== CRAL-TRIO domain-containing protein (LOC100794623) in Glycine max [I1LNP0] ==

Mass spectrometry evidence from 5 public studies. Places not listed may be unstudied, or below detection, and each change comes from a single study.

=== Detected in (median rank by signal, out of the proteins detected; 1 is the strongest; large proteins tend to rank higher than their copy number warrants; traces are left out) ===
leaf [no. 300 of 1900 (3 studies, 210 to 820)]
root [no. 730 of 5500 (1 study)]
leaf (Glycine max with Tetranychus urticae) [no. 450 of 840 (1 study)]
radicle [no. 1000 of 3100 (1 study)]

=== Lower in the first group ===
50 mM CaCl2 vs water [radicles of germinating soybean seeds]: 3.3× (n=3)